Title: Protein abundance in mouse forebrain after intrastriatal alpha-synuclein fibril injection and systemic LPS (1 to 225 of 1806)

Mice received injections of human alpha-synuclein pre-formed fibrils or PBS into the striatum, which seeds the spread of alpha-synuclein aggregates through the brain. Three weeks later they were given repeated low-dose intraperitoneal lipopolysaccharide (LPS), a bacterial cell-wall component that causes systemic inflammation, or saline for three weeks. The frontal forebrain was homogenized and its soluble proteins were measured by label-free mass spectrometry. Samples from all four groups are pooled here.

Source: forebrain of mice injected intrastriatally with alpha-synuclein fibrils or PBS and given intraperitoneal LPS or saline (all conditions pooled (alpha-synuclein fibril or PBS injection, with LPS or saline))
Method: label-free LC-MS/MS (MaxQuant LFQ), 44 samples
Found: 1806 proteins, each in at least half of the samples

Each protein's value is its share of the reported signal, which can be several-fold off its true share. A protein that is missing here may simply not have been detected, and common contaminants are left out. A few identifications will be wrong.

1. Actg1 Actin, cytoplasmic 2 [P63260] | 4.5%
2. Tuba1a Tubulin alpha-1A chain [P68369] | 3.7%
3. Tubb4b Tubulin beta-4B chain [P68372] | 3.6%
4. Gapdh Glyceraldehyde-3-phosphate dehydrogenase [P16858] | 2.4%
5. Dpysl2 Dihydropyrimidinase-related protein 2 [O08553] | 2.3%
6. Ckb Creatine kinase B-type [Q04447] | 2.1%
7. Aldoa Fructose-bisphosphate aldolase A [P05064] | 2%
8. Atp1a3 Sodium/potassium-transporting ATPase subunit alpha-3 [Q6PIC6] | 1.8%
9. Eno1 Alpha-enolase [P17182] | 1.7%
10. Hspa8 Heat shock cognate 71 kDa protein [P63017] | 1.5%
11. Sptan1 Spectrin alpha chain, non-erythrocytic 1 [P16546] | 1.4%
12. Pkm Pyruvate kinase PKM [P52480] | 1.4%
13. Ywhaz 14-3-3 protein zeta/delta [P63101] | 1.3%
14. Mdh2 Malate dehydrogenase, mitochondrial [P08249] | 1.2%
15. Calm3/Calm2/Calm1 Calmodulin-3 [P0DP28] | 1.2%
16. Mbp Myelin basic protein [P04370] | 1.1%
17. Ppia Peptidyl-prolyl cis-trans isomerase A [P17742] | 1%
18. Stxbp1 Syntaxin-binding protein 1 [O08599] | 0.82%
19. Tpi1 Triosephosphate isomerase [P17751] | 0.8%
20. Sptbn1 Spectrin beta chain, non-erythrocytic 1 [Q62261] | 0.79%
21. Eno2 Gamma-enolase [P17183] | 0.78%
22. Aco2 Aconitate hydratase, mitochondrial [Q99KI0] | 0.74%
23. Cltc Clathrin heavy chain 1 [Q68FD5] | 0.74%
24. Basp1 Brain acid soluble protein 1 [Q91XV3] | 0.74%
25. Dnm1 Dynamin-1 [A0A0J9YUN4] | 0.71%
26. Atp5f1b ATP synthase F(1) complex catalytic subunit beta, mitochondrial [P56480] | 0.7%
27. Mdh1 Malate dehydrogenase, cytoplasmic [P14152] | 0.66%
28. Tubb5 Tubulin beta-5 chain [P99024] | 0.66%
29. Syn1 Synapsin-1 [O88935] | 0.65%
30. Pgk1 Phosphoglycerate kinase 1 [P09411] | 0.63%
31. Tubb2b Tubulin beta-2B chain [Q9CWF2] | 0.59%
32. Atp5f1a ATP synthase F(1) complex subunit alpha, mitochondrial [Q03265] | 0.59%
33. Nefm Neurofilament medium polypeptide [P08553] | 0.56%
34. Gnao1 Guanine nucleotide-binding protein G(o) subunit alpha [P18872] | 0.54%
35. Hsp90aa1 Heat shock protein HSP 90-alpha [P07901] | 0.54%
36. Map2 Microtubule-associated protein 2 [P20357] | 0.51%
37. Nsf Vesicle-fusing ATPase [P46460] | 0.51%
38. Atp1b1 Sodium/potassium-transporting ATPase subunit beta-1 [P14094] | 0.5%
39. Cfl1 Cofilin-1 [P18760] | 0.49%
40. Glul Glutamine synthetase [P15105] | 0.48%
41. Ywhae 14-3-3 protein epsilon [P62259] | 0.48%
42. Got2 Aspartate aminotransferase, mitochondrial [P05202] | 0.44%
43. Pgam1 Phosphoglycerate mutase 1 [Q9DBJ1] | 0.44%
44. Atp6v1a V-type proton ATPase catalytic subunit A [P50516] | 0.42%
45. Tubb3 Tubulin beta-3 chain [Q9ERD7] | 0.42%
46. Nefl Neurofilament light polypeptide [P08551] | 0.41%
47. Ina Alpha-internexin [P46660] | 0.41%
48. Ldhb L-lactate dehydrogenase B chain [P16125] | 0.41%
49. Aldoc Fructose-bisphosphate aldolase C [P05063] | 0.39%
50. Tuba4a Tubulin alpha-4A chain [P68368] | 0.39%
51. Cnp 2',3'-cyclic-nucleotide 3'-phosphodiesterase [P16330] | 0.38%
52. Map1a Microtubule-associated protein 1A [Q9QYR6] | 0.38%
53. Snca Alpha-synuclein [O55042] | 0.37%
54. Ywhag 14-3-3 protein gamma [P61982] | 0.35%
55. Camk2a Calcium/calmodulin-dependent protein kinase type II subunit alpha [P11798] | 0.35%
56. Uchl1 Ubiquitin carboxyl-terminal hydrolase isozyme L1 [Q9R0P9] | 0.34%
57. Sod1 Superoxide dismutase [Cu-Zn] [P08228] | 0.34%
58. Tubb2a Tubulin beta-2A chain [Q7TMM9] | 0.33%
59. Atp6v1b2 V-type proton ATPase subunit B, brain isoform [P62814] | 0.32%
60. Hspd1 60 kDa heat shock protein, mitochondrial [P63038] | 0.32%
61. Snap25 Synaptosomal-associated protein 25 [P60879] | 0.31%
62. Ckmt1 Creatine kinase U-type, mitochondrial [P30275] | 0.31%
63. Atp1a1 Sodium/potassium-transporting ATPase subunit alpha-1 [Q8VDN2] | 0.31%
64. Got1 Aspartate aminotransferase, cytoplasmic [P05201] | 0.3%
65. Gdi1 Rab GDP dissociation inhibitor alpha [P50396] | 0.29%
66. Hsp90ab1 Heat shock protein HSP 90-beta [P11499] | 0.28%
67. Gnb1 Guanine nucleotide-binding protein G(I)/G(S)/G(T) subunit beta-1 [P62874] | 0.28%
68. Septin7 Septin-7 [O55131] | 0.28%
69. Glud1 Glutamate dehydrogenase 1, mitochondrial [P26443] | 0.28%
70. Pebp1 Phosphatidylethanolamine-binding protein 1 [P70296] | 0.27%
71. Eef1a2 Elongation factor 1-alpha 2 [P62631] | 0.26%
72. Tubb4a Tubulin beta-4A chain [Q9D6F9] | 0.26%
73. Mapt Microtubule-associated protein tau [P10637] | 0.26%
74. Prdx5 Peroxiredoxin-5, mitochondrial [P99029] | 0.25%
75. Sptbn2 Spectrin beta chain [Q68FG2] | 0.24%
76. Stx1b Syntaxin-1B [P61264] | 0.24%
77. Gpi Glucose-6-phosphate isomerase [P06745] | 0.24%
78. Ncam1 Neural cell adhesion molecule 1 [A0A0A6YY91] | 0.24%
79. Crmp1 Dihydropyrimidinase-related protein 1 [Q6P1J1] | 0.23%
80. Ywhab 14-3-3 protein beta/alpha [Q9CQV8] | 0.23%
81. Map1b Microtubule-associated protein 1B [P14873] | 0.22%
82. Syt1 Synaptotagmin-1 [P46096] | 0.21%
83. Ank2 Ankyrin 2, brain [S4R2F3] | 0.21%
84. Atp1a2 Sodium/potassium-transporting ATPase subunit alpha-2 [Q6PIE5] | 0.21%
85. Slc25a4 ADP/ATP translocase 1 [P48962] | 0.2%
86. Pacsin1 Protein kinase C and casein kinase substrate in neurons protein 1 [Q61644] | 0.2%
87. Tppp Tubulin polymerization-promoting protein [Q7TQD2] | 0.2%
88. Vcp Transitional endoplasmic reticulum ATPase [Q01853] | 0.19%
89. Atp6v1e1 V-type proton ATPase subunit E 1 [P50518] | 0.19%
90. Idh3a Isocitrate dehydrogenase [NAD] subunit alpha, mitochondrial [Q9D6R2] | 0.19%
91. Thy1 Thy-1 membrane glycoprotein [P01831] | 0.19%
92. Dld Dihydrolipoyl dehydrogenase, mitochondrial [O08749] | 0.19%
93. Map6 Microtubule-associated protein 6 [Q7TSJ2] | 0.18%
94. Syn2 Synapsin-2 [Q64332] | 0.18%
95. Uba1 Ubiquitin-like modifier-activating enzyme 1 [Q02053] | 0.18%
96. Nme2 Nucleoside diphosphate kinase B [Q01768] | 0.18%
97. Sncb Beta-synuclein [Q91ZZ3] | 0.18%
98. Gap43 Neuromodulin [P06837] | 0.17%
99. Hspe1 10 kDa heat shock protein, mitochondrial [Q64433] | 0.17%
100. Pfkm ATP-dependent 6-phosphofructokinase, muscle type [P47857] | 0.17%
101. Septin5 Septin [A0A338P769] | 0.17%
102. Ppp3ca Protein phosphatase 3 catalytic subunit alpha [P63328] | 0.17%
103. Cs Citrate synthase, mitochondrial [Q9CZU6] | 0.17%
104. Tpm3 Tropomyosin 3, gamma [E9Q7Q3] | 0.17%
105. Cntn1 Contactin-1 [P12960] | 0.16%
106. Actc1/Acta1 Actin, alpha cardiac muscle 1 [P68033] | 0.16%
107. Prdx6 Peroxiredoxin-6 [O08709] | 0.16%
108. Dync1h1 Cytoplasmic dynein 1 heavy chain 1 [Q9JHU4] | 0.16%
109. Atp2b2 Plasma membrane calcium-transporting ATPase 2 [Q9R0K7] | 0.16%
110. Tkt Transketolase [P40142] | 0.16%
111. Vdac1 Non-selective voltage-gated ion channel VDAC1 [Q60932] | 0.16%
112. Tnr Tenascin-R [Q8BYI9] | 0.16%
113. Acat1 Acetyl-CoA acetyltransferase, mitochondrial [Q8QZT1] | 0.15%
114. Tuba1b Tubulin alpha-1B chain [P05213] | 0.15%
115. Sh3gl2 Endophilin-A1 [Q62420] | 0.14%
116. Gstm1 Glutathione S-transferase Mu 1 [P10649] | 0.14%
117. Vamp2 Vesicle-associated membrane protein 2 [P63044] | 0.14%
118. Slc1a2 Excitatory amino acid transporter 2 [P43006] | 0.14%
119. Ppp2r1a Serine/threonine-protein phosphatase 2A 65 kDa regulatory subunit A alpha isoform [Q76MZ3] | 0.14%
120. Epb41l3 Band 4.1-like protein 3 [Q9WV92] | 0.14%
121. Ywhah 14-3-3 protein eta [P68510] | 0.14%
122. Pdia3 Protein disulfide-isomerase A3 [P27773] | 0.14%
123. Dbi Acyl-CoA-binding protein [P31786] | 0.13%
124. Atp6v0a1 V-type proton ATPase 116 kDa subunit a 1 [Q9Z1G4] | 0.13%
125. Pcp4 Calmodulin regulator protein PCP4 [P63054] | 0.13%
126. Arhgdia Rho GDP-dissociation inhibitor 1 [Q99PT1] | 0.13%
127. Hspa5 Endoplasmic reticulum chaperone BiP [P20029] | 0.13%
128. Gstp1/Gstp2 Glutathione S-transferase P 1 [P19157] | 0.13%
129. Prdx2 Peroxiredoxin-2 [Q61171] | 0.13%
130. Actn1 F-actin cross-linking protein [A1BN54] | 0.13%
131. H4c1 Histone H4 [P62806] | 0.12%
132. Hnrnpk Heterogeneous nuclear ribonucleoprotein K [P61979] | 0.12%
133. Atp2b1 Plasma membrane calcium-transporting ATPase 1 [G5E829] | 0.12%
134. Ldha L-lactate dehydrogenase A chain [P06151] | 0.12%
135. Hnrnpa2b1 Heterogeneous nuclear ribonucleoproteins A2/B1 [O88569] | 0.12%
136. Pdhb Pyruvate dehydrogenase E1 component subunit beta, mitochondrial [Q9D051] | 0.12%
137. Hspa9 Stress-70 protein, mitochondrial [P38647] | 0.12%
138. Abat 4-aminobutyrate aminotransferase, mitochondrial [P61922] | 0.12%
139. Ap2a1 AP-2 complex subunit alpha-1 [P17426] | 0.12%
140. Hk1 Hexokinase-1 [P17710] | 0.11%
141. Fkbp1a Peptidyl-prolyl cis-trans isomerase FKBP1A [P26883] | 0.11%
142. Park7 Parkinson disease protein 7 homolog [Q99LX0] | 0.11%
143. Ywhaq 14-3-3 protein theta [P68254] | 0.11%
144. Hspa4 Heat shock 70 kDa protein 4 [Q61316] | 0.11%
145. Rab3a Ras-related protein Rab-3A [P63011] | 0.11%
146. Tmsb4x Thymosin beta-4 [P20065] | 0.11%
147. Dlat Dihydrolipoyllysine-residue acetyltransferase component of pyruvate dehydrogenase complex, mitochondrial [Q8BMF4] | 0.11%
148. Fscn1 Fascin [Q61553] | 0.1%
149. Amph Amphiphysin [Q7TQF7] | 0.1%
150. Camk2b Calcium/calmodulin-dependent protein kinase type II subunit beta [P28652] | 0.1%
151. Atp2a2 Sarcoplasmic/endoplasmic reticulum calcium ATPase 2 [O55143] | 0.1%
152. Ppp3r1 Calcineurin subunit B type 1 [Q63810] | 0.1%
153. Stip1 Stress-induced-phosphoprotein 1 [Q60864] | 0.1%
154. Mif Macrophage migration inhibitory factor [P34884] | 0.1%
155. Pdha1 Pyruvate dehydrogenase E1 component subunit alpha, somatic form, mitochondrial [P35486] | 0.1%
156. Eef1a1 Elongation factor 1-alpha 1 [P10126] | 0.098%
157. Sucla2 Succinate--CoA ligase [ADP-forming] subunit beta, mitochondrial [Q9Z2I9] | 0.098%
158. Septin11 Septin-11 [Q8C1B7] | 0.097%
159. Myh10 Myosin-10 [Q61879] | 0.097%
160. Ap2b1 AP-2 complex subunit beta [Q9DBG3] | 0.096%
161. Septin3 Neuronal-specific septin-3 [Q9Z1S5] | 0.096%
162. Napb Beta-soluble NSF attachment protein [P28663] | 0.095%
163. Cap1 Adenylyl cyclase-associated protein 1 [P40124] | 0.094%
164. Prdx1 Peroxiredoxin-1 [P35700] | 0.094%
165. Bin1 Myc box-dependent-interacting protein 1 [O08539] | 0.093%
166. Add1 Alpha-adducin [Q9QYC0] | 0.093%
167. Hint1 Adenosine 5'-monophosphoramidase HINT1 [P70349] | 0.089%
168. H2ac20/Hist2h2aa1 Histone H2A type 2-C [Q64523] | 0.089%
169. Atp6v1g2 V-type proton ATPase subunit G 2 [Q9WTT4] | 0.089%
170. Pfn2 Profilin-2 [Q9JJV2] | 0.088%
171. Synj1 Synaptojanin-1 [Q8CHC4] | 0.088%
172. Pfkp ATP-dependent 6-phosphofructokinase, platelet type [Q9WUA3] | 0.086%
173. Gnb2 Guanine nucleotide-binding protein G(I)/G(S)/G(T) subunit beta-2 [P62880] | 0.086%
174. Idh3b Isocitrate dehydrogenase [Q91VA7] | 0.085%
175. Stx1a Syntaxin-1A [O35526] | 0.084%
176. Nptn Neuroplastin [P97300] | 0.084%
177. Coro1a Coronin-1A [O89053] | 0.084%
178. Dpysl3 Dihydropyrimidinase-related protein 3 [Q62188] | 0.084%
179. Tufm Elongation factor Tu, mitochondrial [Q8BFR5] | 0.083%
180. Pygb Glycogen phosphorylase, brain form [Q8CI94] | 0.083%
181. Eef2 Elongation factor 2 [P58252] | 0.081%
182. Atp1b2 Sodium/potassium-transporting ATPase subunit beta-2 [P14231] | 0.081%
183. Dpysl5 Dihydropyrimidinase-related protein 5 [Q9EQF6] | 0.081%
184. Hist1h2bp/H2bc4/H2bc18/… Histone H2B type 1-P [Q8CGP2] | 0.08%
185. Snap91 Clathrin coat assembly protein AP180 [Q61548] | 0.079%
186. Hnrnpa3 Heterogeneous nuclear ribonucleoprotein A3 [Q8BG05] | 0.078%
187. Nefh Neurofilament heavy polypeptide [P19246] | 0.077%
188. Gda Guanine deaminase [Q9R111] | 0.077%
189. Gatd3 Glutamine amidotransferase-like class 1 domain-containing protein 3, mitochondrial [Q9D172] | 0.077%
190. Tagln3 Transgelin-3 [Q9R1Q8] | 0.075%
191. Rac1 Ras-related C3 botulinum toxin substrate 1 [P63001] | 0.075%
192. Sod2 Superoxide dismutase [Mn], mitochondrial [P09671] | 0.075%
193. Atp5po ATP synthase peripheral stalk subunit OSCP, mitochondrial [Q9DB20] | 0.074%
194. Gls Glutaminase kidney isoform, mitochondrial [D3Z7P3] | 0.074%
195. Clta Clathrin light chain A [O08585] | 0.073%
196. Aldh5a1 Succinate-semialdehyde dehydrogenase, mitochondrial [Q8BWF0] | 0.072%
197. Ap2m1 AP-2 complex subunit mu [P84091] | 0.072%
198. Cycs Cytochrome c, somatic [P62897] | 0.072%
199. Ak1 Adenylate kinase isoenzyme 1 [Q9R0Y5] | 0.071%
200. Acot7 Cytosolic acyl coenzyme A thioester hydrolase [Q91V12] | 0.071%
201. Rtn1 Reticulon-1 [Q8K0T0] | 0.071%
202. Cbr1 Carbonyl reductase [NADPH] 1 [P48758] | 0.071%
203. Dbn1 Drebrin [Q9QXS6] | 0.07%
204. Sirpa Tyrosine-protein phosphatase non-receptor type substrate 1 [Q6P6I8] | 0.07%
205. Gpm6a Neuronal membrane glycoprotein M6-a [P35802] | 0.069%
206. Fh Fumarate hydratase, mitochondrial [P97807] | 0.068%
207. Dpysl4 Dihydropyrimidinase-related protein 4 [O35098] | 0.068%
208. Pfn1 Profilin-1 [P62962] | 0.067%
209. Efhd2 EF-hand domain-containing protein D2 [Q9D8Y0] | 0.065%
210. Dnm1l Dynamin-1-like protein [Q8K1M6] | 0.065%
211. Nfasc Neurofascin [Q810U3] | 0.065%
212. Hsph1 Heat shock protein 105 kDa [Q61699] | 0.065%
213. Usp5 Ubiquitin carboxyl-terminal hydrolase 5 [P56399] | 0.064%
214. Gdi2 Rab GDP dissociation inhibitor beta [Q61598] | 0.064%
215. Pdxk Pyridoxal kinase [Q8K183] | 0.064%
216. Suclg1 Succinate--CoA ligase [ADP/GDP-forming] subunit alpha, mitochondrial [Q9WUM5] | 0.064%
217. Calb2 Calretinin [Q08331] | 0.063%
218. Wdr1 WD repeat-containing protein 1 [O88342] | 0.062%
219. Ca2 Carbonic anhydrase 2 [P00920] | 0.062%
220. Cct2 T-complex protein 1 subunit beta [P80314] | 0.062%
221. H1-4 Histone H1.4 [P43274] | 0.061%
222. Hspa12a Heat shock 70 kDa protein 12A [Q8K0U4] | 0.061%
223. Capza2 F-actin-capping protein subunit alpha-2 [P47754] | 0.059%
224. Pak1 Serine/threonine-protein kinase PAK 1 [O88643] | 0.059%
225. Pea15 Astrocytic phosphoprotein PEA-15 [Q62048] | 0.059%

Cytoskeletal proteins (actin, tubulins, spectrins, neurofilaments), glycolytic enzymes and neuronal proteins such as Atp1a3, synapsin-1, dynamin-1 and Stxbp1 lead the list, as expected for brain tissue. Myelin basic protein and the astrocyte enzyme glutamine synthetase are also prominent. Values are each protein's share of total measured intensity, not absolute amounts. The 44 replicates come from at most 40 mice, as samples were run in technical duplicate, so some are repeat measurements of the same animal.